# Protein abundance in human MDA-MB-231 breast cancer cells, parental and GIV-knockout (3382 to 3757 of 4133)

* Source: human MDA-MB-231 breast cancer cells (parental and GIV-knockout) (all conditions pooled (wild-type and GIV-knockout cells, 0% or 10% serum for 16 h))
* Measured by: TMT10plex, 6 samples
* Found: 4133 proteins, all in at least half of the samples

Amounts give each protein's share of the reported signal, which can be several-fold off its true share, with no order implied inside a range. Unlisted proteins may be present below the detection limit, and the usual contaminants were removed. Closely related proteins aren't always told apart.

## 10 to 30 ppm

| gene | protein id | name |
| --- | --- | --- |
| AAR2 | A2A2Q9 | AAR2 splicing factor homolog |
| ABR | I3L4Y1 | Active breakpoint cluster region-related protein |
| ABRAXAS1 | D6REL5 | BRCA1-A complex subunit Abraxas 1 |
| ACSS3 | A0A0B4J1R2 | Propionate--CoA ligase |
| ACTG1 | I3L4N8 | Actin cytoplasmic 2 |
| ACTN2 | P35609 | Alpha-actinin-2 |
| ADARB1 | P78563 | Double-stranded RNA-specific editase 1 |
| AFG2B | Q9BVQ7 | ATPase family gene 2 protein homolog B |
| AGFG2 | O95081 | Arf-GAP domain and FG repeat-containing protein 2 |
| AGTRAP | Q6RW13 | Type-1 angiotensin II receptor-associated protein |
| AJUBA | Q96IF1 | LIM domain-containing protein ajuba |
| ANKS1A | Q92625 | Ankyrin repeat and SAM domain-containing protein 1A |
| APOBEC3C | Q9NRW3 | DNA dC->dU-editing enzyme APOBEC-3C |
| ARAP1 | Q96P48 | Arf-GAP with Rho-GAP domain, ANK repeat and PH domain-containing protein 1 |
| ARF5 | P84085 | ADP-ribosylation factor 5 |
| ARHGAP17 | Q68EM7 | Rho GTPase-activating protein 17 |
| ARHGEF7 | B1ALK7 | Rho guanine nucleotide exchange factor 7 |
| ARL8B | Q9NVJ2 | ADP-ribosylation factor-like protein 8B |
| ARRB1 | P49407 | Beta-arrestin-1 |
| ARSA | P15289 | Arylsulfatase A |
| ASMTL | O95671 | Probable bifunctional dTTP/UTP pyrophosphatase/methyltransferase protein |
| ATP6V0C | P27449 | V-type proton ATPase 16 kDa proteolipid subunit c |
| BAX | K4JQN1 | Apoptosis regulator BAX |
| BCAR3 | O75815 | Breast cancer anti-estrogen resistance protein 3 |
| BCAS2 | O75934 | Pre-mRNA-splicing factor SPF27 |
| BCAT1 | P54687 | Branched-chain-amino-acid aminotransferase, cytosolic |
| BICD2 | Q8TD16 | Protein bicaudal D homolog 2 |
| BLOC1S4 | Q9NUP1 | Biogenesis of lysosome-related organelles complex 1 subunit 4 |
| BUB1B | O60566 | Mitotic checkpoint serine/threonine-protein kinase BUB1 beta |
| BUD23 | O43709 | 18S rRNA (guanine-N(7))-methyltransferase |
| C19orf47 | Q8N9M1 | Uncharacterized protein C19orf47 |
| CA2 | P00918 | Carbonic anhydrase 2 |
| CAMK2G | Q5SWX3 | Calcium/calmodulin-dependent protein kinase |
| CBX2 | Q14781 | Chromobox protein homolog 2 |
| CCDC51 | Q96ER9 | Mitochondrial potassium channel |
| CD81 | E9PIF1 | CD81 antigen |
| CDK13 | A0A2R8Y4Z0 | Cyclin-dependent kinase 13 |
| CDKN2A | P42771 | Cyclin-dependent kinase inhibitor 2A |
| CEP41 | A0A6Q8PFB5 | Centrosomal protein of 41 kDa |
| CFAP298 | P57076 | Cilia- and flagella-associated protein 298 |
| CHCHD6 | Q9BRQ6 | MICOS complex subunit MIC25 |
| CHD1 | O14646 | Chromodomain-helicase-DNA-binding protein 1 |
| CHMP7 | Q8WUX9 | Charged multivesicular body protein 7 |
| CLCN3 | E9PE15 | Chloride channel protein |
| CLIC3 | O95833 | Chloride intracellular channel protein 3 |
| CLYBL | Q8N0X4 | Citramalyl-CoA lyase, mitochondrial |
| CNPY2 | Q9Y2B0 | Protein canopy homolog 2 |
| CNPY4 | A0A0J9YYJ0 | Protein canopy homolog 4 |
| COG4 | A0A6I8PIQ6 | Component of oligomeric Golgi complex 4 |
| COG5 | Q9UP83 | Conserved oligomeric Golgi complex subunit 5 |
| COQ3 | Q9NZJ6 | Ubiquinone biosynthesis O-methyltransferase, mitochondrial |
| COX7C | P15954 | Cytochrome c oxidase subunit 7C, mitochondrial |
| CRELD1 | A0A804HJM5 | Protein disulfide isomerase CRELD1 |
| CRELD2 | Q6UXH1 | Protein disulfide isomerase CRELD2 |
| CRLF3 | Q8IUI8 | Cytokine receptor-like factor 3 |
| CSNK1G3 | Q9Y6M4 | Casein kinase I isoform gamma-3 |
| CST3 | P01034 | Cystatin-C |
| CTBP1 | Q13363 | C-terminal-binding protein 1 |
| CTDP1 | Q9Y5B0 | RNA polymerase II subunit A C-terminal domain phosphatase |
| CTDSPL2 | Q05D32 | CTD small phosphatase-like protein 2 |
| DAD1 | F5GXX5 | Dolichyl-diphosphooligosaccharide--protein glycosyltransferase subunit DAD1 |
| DCUN1D1 | C9JVE2 | DCN1-like protein |
| DDI2 | Q5TDH0 | Protein DDI1 homolog 2 |
| DDX28 | Q9NUL7 | Probable ATP-dependent RNA helicase DDX28 |
| DDX31 | Q9H8H2 | ATP-dependent DNA helicase DDX31 |
| DEGS1 | O15121 | Sphingolipid delta(4)-desaturase DES1 |
| DHX36 | Q9H2U1 | ATP-dependent DNA/RNA helicase DHX36 |
| DIAPH3 | Q9NSV4 | Protein diaphanous homolog 3 |
| DNAH14 | Q0VDD8 | Dynein axonemal heavy chain 14 |
| DNAJC17 | Q9NVM6 | DnaJ homolog subfamily C member 17 |
| DNPH1 | O43598 | 5-hydroxymethyl-dUMP N-hydrolase |
| DOCK5 | Q9H7D0 | Dedicator of cytokinesis protein 5 |
| DOCK9 | A0A804HIE8 | Dedicator of cytokinesis protein 9 |
| DPY19L1 | A0A1B0GW05 | Probable C-mannosyltransferase DPY19L1 |
| DSN1 | Q5JW53 | Kinetochore-associated protein DSN1 homolog |
| DYNLL2 | Q96FJ2 | Dynein light chain 2, cytoplasmic |
| ECM1 | Q16610 | Extracellular matrix protein 1 |
| ECT2 | Q9H8V3 | Protein ECT2 |
| ELL | U3KQ90 | RNA polymerase II elongation factor ELL |
| ELP2 | Q6IA86 | Elongator complex protein 2 |
| EMSY | E9PMC9 | BRCA2-interacting transcriptional repressor EMSY |
| ENDOG | Q14249 | Endonuclease G, mitochondrial |
| EPB41 | A0A2R8YD30 | Protein 4.1 |
| EPB41L3 | A0A0A0MRA8 | Band 4.1-like protein 3 |
| EPHB2 | B1AKC9 | Receptor protein-tyrosine kinase |
| ERI1 | Q8IV48 | 3'-5' exoribonuclease 1 |
| EXOC2 | Q96KP1 | Exocyst complex component 2 |
| EXT2 | A0A804HKG2 | Exostosin-2 |
| EXTL2 | Q9UBQ6 | Exostosin-like 2 |
| FAT1 | Q14517 | Protocadherin Fat 1 |
| FBN1 | P35555 | Fibrillin-1 |
| FGF2 | P09038 | Fibroblast growth factor 2 |
| FHOD1 | Q9Y613 | FH1/FH2 domain-containing protein 1 |
| FMNL2 | Q96PY5 | Formin-like protein 2 |
| FNBP4 | Q8N3X1 | Formin-binding protein 4 |
| FRYL | O94915 | Protein furry homolog-like |
| FUNDC2 | Q9BWH2 | FUN14 domain-containing protein 2 |
| GABPA | Q06546 | GA-binding protein alpha chain |
| GAK | O14976 | Cyclin-G-associated kinase |
| GATAD1 | Q8WUU5 | GATA zinc finger domain-containing protein 1 |
| GATD1 | H0YF25 | Glutamine amidotransferase-like class 1 domain-containing protein 1 |
| GET4 | Q7L5D6 | Golgi to ER traffic protein 4 homolog |
| GGCX | P38435 | Vitamin K-dependent gamma-carboxylase |
| GOLGA1 | Q92805 | Golgin subfamily A member 1 |
| GON7 | Q9BXV9 | EKC/KEOPS complex subunit GON7 |
| GPAT3 | Q53EU6 | Glycerol-3-phosphate acyltransferase 3 |
| GPATCH11 | A0A6I8PRS5 | Coiled-coil domain-containing protein 75 |
| GTF3C1 | Q12789 | General transcription factor 3C polypeptide 1 |
| GTPBP2 | H0Y7A5 | GTP-binding protein 2 |
| H2BC26 | Q8N257 | Histone H2B type 3-B |
| H3C15 | Q71DI3 | Histone H3.2 |
| HDHD2 | Q9H0R4 | Haloacid dehalogenase-like hydrolase domain-containing protein 2 |
| HGH1 | Q9BTY7 | Protein HGH1 homolog |
| HKDC1 | Q2TB90 | Hexokinase HKDC1 |
| HPDL | Q96IR7 | 4-hydroxyphenylpyruvate dioxygenase-like protein |
| HSPE1-MOB4 | S4R3N1 | 10 kDa heat shock protein mitochondrial |
| HSPG2 | P98160 | Basement membrane-specific heparan sulfate proteoglycan core protein |
| HYI | E7EWH8 | Putative hydroxypyruvate isomerase |
| IMP3 | Q9NV31 | U3 small nucleolar ribonucleoprotein protein IMP3 |
| INTS1 | Q8N201 | Integrator complex subunit 1 |
| INTS3 | Q68E01 | Integrator complex subunit 3 |
| INTS5 | Q6P9B9 | Integrator complex subunit 5 |
| IPO5 | O00410 | Importin-5 |
| IPO8 | O15397 | Importin-8 |
| ISG20L2 | Q9H9L3 | Interferon-stimulated 20 kDa exonuclease-like 2 |
| ITCH | A0A590UJW8 | E3 ubiquitin-protein ligase |
| ITGA1 | P56199 | Integrin alpha-1 |
| ITPR1 | A0A3B3ITU8 | Inositol 1 4 5-trisphosphate receptor |
| ITSN2 | A0A087WVF7 | Intersectin-2 |
| JAGN1 | Q8N5M9 | Protein jagunal homolog 1 |
| KANK2 | Q63ZY3 | KN motif and ankyrin repeat domain-containing protein 2 |
| KCNAB2 | A0A590UJJ4 | K(+) channel subunit beta-2 |
| KDM2A | I3VM54 | Lysine-specific demethylase 2A |
| KIAA1143 | Q96AT1 | Uncharacterized protein KIAA1143 |
| KIAA1671 | Q9BY89 | Uncharacterized protein KIAA1671 |
| KNSTRN | V9GY01 | Chromosome 15 open reading frame 23 isoform CRA_d |
| KTI12 | Q96EK9 | Protein KTI12 homolog |
| L3HYPDH | Q96EM0 | Trans-3-hydroxy-L-proline dehydratase |
| LAMB2 | P55268 | Laminin subunit beta-2 |
| LCMT1 | Q9UIC8 | Leucine carboxyl methyltransferase 1 |
| LPCAT2 | Q7L5N7 | Lysophosphatidylcholine acyltransferase 2 |
| LRRC8A | Q8IWT6 | Volume-regulated anion channel subunit LRRC8A |
| LYZ | P61626 | Lysozyme C |
| MACO1 | Q8N5G2 | Macoilin |
| MAEA | D6RIB6 | E3 ubiquitin-protein transferase MAEA |
| MAP7D1 | D3DPS3 | Arginine/proline rich coiled-coil 1 isoform CRA_b |
| MAPK3 | P27361 | Mitogen-activated protein kinase 3 |
| MBNL1 | C9JP00 | Muscleblind-like protein 1 |
| MCU | Q8NE86 | Calcium uniporter protein, mitochondrial |
| MEA1 | A0A2R8Y7W8 | Male-enhanced antigen 1 |
| MED25 | Q71SY5 | Mediator of RNA polymerase II transcription subunit 25 |
| MFSD10 | Q14728 | Major facilitator superfamily domain-containing protein 10 |
| MID1IP1 | Q9NPA3 | Mid1-interacting protein 1 |
| MKRN2 | A0A7I2YQI0 | Probable E3 ubiquitin-protein ligase makorin-2 |
| MLH1 | A0A669KAW3 | DNA mismatch repair protein Mlh1 |
| MON2 | Q7Z3U7 | Protein MON2 homolog |
| MRRF | Q96E11 | Ribosome-recycling factor, mitochondrial |
| MTFMT | Q96DP5 | Methionyl-tRNA formyltransferase, mitochondrial |
| MTMR12 | Q9C0I1 | Myotubularin-related protein 12 |
| MTRR | Q9UBK8 | Methionine synthase reductase |
| MUC1 | A0A087WWM1 | Mucin-1 |
| MUC16 | Q8WXI7 | Mucin-16 |
| MVD | H3BP35 | Diphosphomevalonate decarboxylase |
| MXRA7 | P84157 | Matrix-remodeling-associated protein 7 |
| NAA50 | E7EQ69 | N-alpha-acetyltransferase 50 |
| NDE1 | Q9NXR1 | Nuclear distribution protein nudE homolog 1 |
| NDUFAF7 | Q7L592 | Protein arginine methyltransferase NDUFAF7, mitochondrial |
| NFRKB | Q6P4R8 | Nuclear factor related to kappa-B-binding protein |
| NFYB | P25208 | Nuclear transcription factor Y subunit beta |
| NRAS | P01111 | GTPase NRas |
| NUDT16L1 | K7EIN2 | Tudor-interacting repair regulator protein |
| NXN | Q6DKJ4 | Nucleoredoxin |
| OCRL | A0A2R8YCN4 | Inositol polyphosphate 5-phosphatase OCRL |
| ORC3 | Q9UBD5 | Origin recognition complex subunit 3 |
| OSBPL10 | Q9BXB5 | Oxysterol-binding protein-related protein 10 |
| PATL1 | Q86TB9 | Protein PAT1 homolog 1 |
| PCBP2 | Q15366 | Poly(rC)-binding protein 2 |
| PCLAF | Q15004 | PCNA-associated factor |
| PCYOX1L | Q8NBM8 | Prenylcysteine oxidase 1-like |
| PDE4D | Q08499 | 3',5'-cyclic-AMP phosphodiesterase 4D |
| PDK1 | Q15118 | [Pyruvate dehydrogenase (acetyl-transferring)] kinase isozyme 1, mitochondrial |
| PDLIM2 | A0A087WVI1 | PDZ and LIM domain protein 2 |
| PGM2L1 | Q6PCE3 | Glucose 1,6-bisphosphate synthase |
| PGP | A6NDG6 | Glycerol-3-phosphate phosphatase |
| PHYHD1 | Q5SRE7 | Phytanoyl-CoA dioxygenase domain-containing protein 1 |
| PIK3C2A | O00443 | Phosphatidylinositol 4-phosphate 3-kinase C2 domain-containing subunit alpha |
| PIK3C3 | A8MYT4 | Phosphatidylinositol 3-kinase catalytic subunit type 3 |
| PIP4K2C | Q8TBX8 | Phosphatidylinositol 5-phosphate 4-kinase type-2 gamma |
| PKP3 | Q9Y446 | Plakophilin-3 |
| PLOD2 | O00469 | Procollagen-lysine,2-oxoglutarate 5-dioxygenase 2 |
| PLS1 | Q14651 | Plastin-1 |
| PLSCR1 | C9J7K9 | Phospholipid scramblase |
| POGLUT2 | Q6UW63 | Protein O-glucosyltransferase 2 |
| POLA1 | P09884 | DNA polymerase alpha catalytic subunit |
| POLD3 | Q15054 | DNA polymerase delta subunit 3 |
| POLR2I | P36954 | DNA-directed RNA polymerase II subunit RPB9 |
| POLR3A | O14802 | DNA-directed RNA polymerase III subunit RPC1 |
| POM121 | Q96HA1 | Nuclear envelope pore membrane protein POM 121 |
| POU2F1 | A0A0C4DG88 | POU domain protein |
| PPFIA1 | A0A2R8Y7R9 | Liprin-alpha-1 |
| PPFIBP1 | Q86W92 | Liprin-beta-1 |
| PPP2CB | P62714 | Serine/threonine-protein phosphatase 2A catalytic subunit beta isoform |
| PPP2R5C | Q13362 | Serine/threonine-protein phosphatase 2A 56 kDa regulatory subunit gamma isoform |
| PPT2 | A0A0G2JKR3 | Lysosomal thioesterase PPT2 |
| PRR11 | Q96HE9 | Proline-rich protein 11 |
| PTK2 | H0YBP1 | Non-specific protein-tyrosine kinase |
| PTPRK | Q5TG12 | Protein-tyrosine-phosphatase |
| PXMP2 | Q9NR77 | Peroxisomal membrane protein 2 |
| RAB13 | P51153 | Ras-related protein Rab-13 |
| RAB23 | Q9ULC3 | Ras-related protein Rab-23 |
| RAB27B | K7ES41 | Ras-related protein Rab-27B |
| RAB5B | P61020 | Ras-related protein Rab-5B |
| RABGGTA | Q92696 | Geranylgeranyl transferase type-2 subunit alpha |
| RANBP9 | Q96S59 | Ran-binding protein 9 |
| REEP4 | E5RGS2 | Receptor expression-enhancing protein |
| REXO2 | F5GYG5 | Oligoribonuclease mitochondrial |
| RHOT2 | Q8IXI1 | Mitochondrial Rho GTPase 2 |
| RIOX2 | Q8IUF8 | Ribosomal oxygenase 2 |
| RNF214 | Q8ND24 | RING finger protein 214 |
| RPS6KB2 | Q9UBS0 | Ribosomal protein S6 kinase beta-2 |
| RUSF1 | H3BR29 | RUS family member 1 |
| SAP30 | O75446 | Histone deacetylase complex subunit SAP30 |
| SCAMP4 | Q969E2 | Secretory carrier-associated membrane protein 4 |
| SCFD2 | Q8WU76 | Sec1 family domain-containing protein 2 |
| SDHC | Q99643 | Succinate dehydrogenase cytochrome b560 subunit, mitochondrial |
| SDSL | Q96GA7 | Serine dehydratase-like |
| SEC11C | A0A0A0MR04 | Signal peptidase complex catalytic subunit SEC11C |
| SEC24A | O95486 | Protein transport protein Sec24A |
| SETD1A | O15047 | Histone-lysine N-methyltransferase SETD1A |
| SETD7 | Q8WTS6 | Histone-lysine N-methyltransferase SETD7 |
| SETDB1 | E9PRF4 | Histone-lysine N-methyltransferase SETDB1 |
| SF3B5 | Q9BWJ5 | Splicing factor 3B subunit 5 |
| SGSH | P51688 | N-sulphoglucosamine sulphohydrolase |
| SH3PXD2B | A1X283 | SH3 and PX domain-containing protein 2B |
| SIRT6 | Q8N6T7 | NAD-dependent protein deacylase sirtuin-6 |
| SKIC3 | Q6PGP7 | Superkiller complex protein 3 |
| SLC12A7 | A0A0U1RR18 | Solute carrier family 12 member 7 |
| SLC12A9 | Q9BXP2 | Solute carrier family 12 member 9 |
| SLC25A10 | Q9UBX3 | Mitochondrial dicarboxylate carrier |
| SLC25A15 | Q9Y619 | Mitochondrial ornithine transporter 1 |
| SLC25A32 | Q9H2D1 | Solute carrier family 25 member 32 |
| SLC25A40 | Q8TBP6 | Mitochondrial glutathione transporter SLC25A40 |
| SLC30A7 | Q8NEW0 | Zinc transporter 7 |
| SLC35A4 | L0R6Q1 | SLC35A4 upstream open reading frame protein |
| SLC44A1 | Q8WWI5 | Choline transporter-like protein 1 |
| SMC6 | Q96SB8 | Structural maintenance of chromosomes protein 6 |
| SORT1 | Q99523 | Sortilin |
| SP3 | A0A494C0Z6 | Transcription factor Sp3 |
| STAM | Q92783 | Signal transducing adapter molecule 1 |
| STRBP | Q96SI9 | Spermatid perinuclear RNA-binding protein |
| SURF1 | Q15526 | Surfeit locus protein 1 |
| TAF7 | Q15545 | Transcription initiation factor TFIID subunit 7 |
| TANC1 | Q9C0D5 | Protein TANC1 |
| TAOK1 | Q7L7X3 | Serine/threonine-protein kinase TAO1 |
| TDRD3 | Q9H7E2 | Tudor domain-containing protein 3 |
| TELO2 | Q9Y4R8 | Telomere length regulation protein TEL2 homolog |
| THEM4 | Q5T1C6 | Acyl-coenzyme A thioesterase THEM4 |
| THNSL1 | Q8IYQ7 | Threonine synthase-like 1 |
| THUMPD3 | Q9BV44 | tRNA (guanine(6)-N(2))-methyltransferase THUMP3 |
| TMEM131 | Q92545 | Transmembrane protein 131 |
| TMEM192 | Q8IY95 | Transmembrane protein 192 |
| TMEM205 | K7ELQ9 | Transmembrane protein 205 |
| TMEM41B | Q5BJD5 | Transmembrane protein 41B |
| TMEM87A | Q8NBN3 | Transmembrane protein 87A |
| TMEM97 | Q5BJF2 | Sigma intracellular receptor 2 |
| TMX2 | Q9Y320 | Thioredoxin-related transmembrane protein 2 |
| TOMM22 | Q9NS69 | Mitochondrial import receptor subunit TOM22 homolog |
| TOP3A | Q13472 | DNA topoisomerase 3-alpha |
| TPRG1L | Q5T0D9 | Tumor protein p63-regulated gene 1-like protein |
| TPST1 | O60507 | Protein-tyrosine sulfotransferase 1 |
| TRAPPC8 | J3QQJ5 | Trafficking protein particle complex subunit 8 |
| TRIM32 | Q13049 | E3 ubiquitin-protein ligase TRIM32 |
| TRIM47 | Q96LD4 | E3 ubiquitin-protein ligase TRIM47 |
| TRUB1 | Q8WWH5 | Pseudouridylate synthase TRUB1 |
| TTC27 | Q6P3X3 | Tetratricopeptide repeat protein 27 |
| TUBB1 | Q9H4B7 | Tubulin beta-1 chain |
| UBE2D3 | H9KV45 | Ubiquitin-conjugating enzyme E2 D3 |
| UBE2E1 | P51965 | Ubiquitin-conjugating enzyme E2 E1 |
| UBE2E2 | Q96LR5 | Ubiquitin-conjugating enzyme E2 E2 |
| UBE3C | Q15386 | Ubiquitin-protein ligase E3C |
| UBL7 | H3BUV9 | Ubiquitin-like protein 7 |
| UBXN6 | Q9BZV1 | UBX domain-containing protein 6 |
| UFC1 | Q9Y3C8 | Ubiquitin-fold modifier-conjugating enzyme 1 |
| UGGT2 | Q9NYU1 | UDP-glucose:glycoprotein glucosyltransferase 2 |
| UIMC1 | Q96RL1 | BRCA1-A complex subunit RAP80 |
| URB2 | Q14146 | Unhealthy ribosome biogenesis protein 2 homolog |
| URI1 | O94763 | Unconventional prefoldin RPB5 interactor 1 |
| USF1 | B1AQP1 | Upstream stimulatory factor 1 |
| VPS13A | Q96RL7 | Intermembrane lipid transfer protein VPS13A |
| VPS26C | O14972 | Vacuolar protein sorting-associated protein 26C |
| VPS35L | E7EWW0 | VPS35 endosomal protein-sorting factor-like |
| WLS | Q5T9L3 | Protein wntless homolog |
| WNT5A | P41221 | Protein Wnt-5a |
| WRAP53 | E9PMG4 | Telomerase Cajal body protein 1 |
| XXYLT1 | Q8NBI6 | Xyloside xylosyltransferase 1 |
| YIF1A | A6NGW1 | Protein YIF1A |
| ZMYM2 | Q9UBW7 | Zinc finger MYM-type protein 2 |
| ZMYND11 | B0QZE2 | Zinc finger MYND domain-containing protein 11 |
| ZNF330 | D6RBR7 | Nucleolar autoantigen 36 |
| ZNF598 | H3BQQ2 | E3 ubiquitin-protein ligase ZNF598 |

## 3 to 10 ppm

| gene | accession | protein name |
| --- | --- | --- |
| A0A1W2PRB8 | A0A1W2PRB8 | Cofactor required for Sp1 transcriptional activation subunit 6 |
| ADAMTS15 | Q8TE58 | A disintegrin and metalloproteinase with thrombospondin motifs 15 |
| ARL8A | Q96BM9 | ADP-ribosylation factor-like protein 8A |
| ARMC6 | Q6NXE6 | Armadillo repeat-containing protein 6 |
| BABAM2 | C9J2G0 | BRISC and BRCA1-A complex member 2 |
| BACC1 | Q8IXM2 | BPTF-associated chromatin complex component 1 |
| BAZ2A | J3KPG5 | Bromodomain adjacent to zinc finger domain protein 2A |
| BCL10 | A0A087WWW9 | B-cell lymphoma/leukemia 10 |
| BIRC6 | Q9NR09 | Dual E2 ubiquitin-conjugating enzyme/E3 ubiquitin-protein ligase BIRC6 |
| C1orf198 | Q9H425 | Uncharacterized protein C1orf198 |
| CDCA3 | Q99618 | Cell division cycle-associated protein 3 |
| CDK16 | A0A087WZU2 | Cyclin-dependent kinase 16 |
| COL4A1 | P02462 | Collagen alpha-1(IV) chain |
| COQ8B | Q96D53 | Atypical kinase COQ8B, mitochondrial |
| DCAF7 | P61962 | DDB1- and CUL4-associated factor 7 |
| DPH5 | Q9H2P9 | Diphthine methyl ester synthase |
| EEFSEC | C9J8T0 | Selenocysteine-specific elongation factor |
| EHMT2 | A0A0G2JIS2 | Histone-lysine N-methyltransferase EHMT2 |
| ELL2 | O00472 | RNA polymerase II elongation factor ELL2 |
| EXOG | Q9Y2C4 | Nuclease EXOG, mitochondrial |
| FAH | P16930 | Fumarylacetoacetase |
| FAM162A | E9PH05 | Protein FAM162A |
| FBP1 | A0A3B3IUC7 | Fructose-bisphosphatase |
| FBXO38 | Q6PIJ6 | F-box only protein 38 |
| GAS6 | Q14393 | Growth arrest-specific protein 6 |
| GCLC | E1CEI4 | Glutamate--cysteine ligase |
| GTF3C3 | Q9Y5Q9 | General transcription factor 3C polypeptide 3 |
| HLA-DPA1 | P20036 | HLA class II histocompatibility antigen, DP alpha 1 chain |
| ITFG1 | Q8TB96 | T-cell immunomodulatory protein |
| KAT7 | O95251 | Histone acetyltransferase KAT7 |
| KIF15 | Q9NS87 | Kinesin-like protein KIF15 |
| KLC4 | Q9NSK0 | Kinesin light chain 4 |
| LARP6 | Q9BRS8 | La-related protein 6 |
| LMBRD1 | Q9NUN5 | Lysosomal cobalamin transport escort protein LMBD1 |
| LPL | P06858 | Lipoprotein lipase |
| METTL15 | A6NJ78 | 12S rRNA N(4)-cytidine methyltransferase METTL15 |
| MOSPD2 | R4GMN1 | Motile sperm domain-containing protein 2 |
| MRPL34 | Q9BQ48 | Large ribosomal subunit protein bL34m |
| MSH3 | A0A590UKC9 | DNA mismatch repair protein Msh3 |
| MTARC1 | Q5VT66 | Mitochondrial amidoxime-reducing component 1 |
| MTG2 | Q9H4K7 | Mitochondrial ribosome-associated GTPase 2 |
| NSL1 | Q96IY1 | Kinetochore-associated protein NSL1 homolog |
| NSUN5 | Q96P11 | 28S rRNA (cytosine-C(5))-methyltransferase |
| OTULIN | Q96BN8 | Ubiquitin thioesterase otulin |
| PAK1 | Q13153 | Serine/threonine-protein kinase PAK 1 |
| POP4 | O95707 | Ribonuclease P protein subunit p29 |
| PRKRIP1 | Q9H875 | PRKR-interacting protein 1 |
| RAP2C | Q9Y3L5 | Ras-related protein Rap-2c |
| RCOR3 | B4DV59 | REST corepressor 3 |
| RETREG3 | Q86VR2 | Reticulophagy regulator 3 |
| SAA2 | P0DJI9 | Serum amyloid A-2 protein |
| SCO2 | O43819 | Protein SCO2 homolog, mitochondrial |
| SLC12A2 | P55011 | Solute carrier family 12 member 2 |
| SLC39A14 | E5RIP4 | Metal cation symporter ZIP14 |
| SMAD2 | Q15796 | Mothers against decapentaplegic homolog 2 |
| SRA1 | Q9HD15 | Steroid receptor RNA activator 1 |
| SRCAP | Q6ZRS2 | Helicase SRCAP |
| STAG1 | Q68DW7 | Cohesin subunit SA-1 |
| TAB1 | Q15750 | TGF-beta-activated kinase 1 and MAP3K7-binding protein 1 |
| TAF5 | Q15542 | Transcription initiation factor TFIID subunit 5 |
| TDP2 | O95551 | Tyrosyl-DNA phosphodiesterase 2 |
| TEAD3 | A0A1X7SBS4 | Transcriptional enhancer factor TEF-5 |
| TFCP2 | F8VWL0 | Alpha-globin transcription factor CP2 |
| TLN2 | Q9Y4G6 | Talin-2 |
| TNFRSF10B | O14763 | Tumor necrosis factor receptor superfamily member 10B |
| TONSL | Q96HA7 | Tonsoku-like protein |
| TRIM56 | Q9BRZ2 | E3 ubiquitin-protein ligase TRIM56 |
| TTI2 | Q6NXR4 | TELO2-interacting protein 2 |
| UBA7 | P41226 | Ubiquitin-like modifier-activating enzyme 7 |
| UBE4B | O95155 | Ubiquitin conjugation factor E4 B |
| USP19 | O94966 | Ubiquitin carboxyl-terminal hydrolase 19 |
| USP24 | Q9UPU5 | Ubiquitin carboxyl-terminal hydrolase 24 |
| VASN | Q6EMK4 | Vasorin |
| VPS13C | Q709C8 | Intermembrane lipid transfer protein VPS13C |
| ZCCHC17 | A0A0D9SEW3 | Nucleolar protein of 40 kDa |
| ZNF512 | G3XAG1 | Zinc finger protein 512 |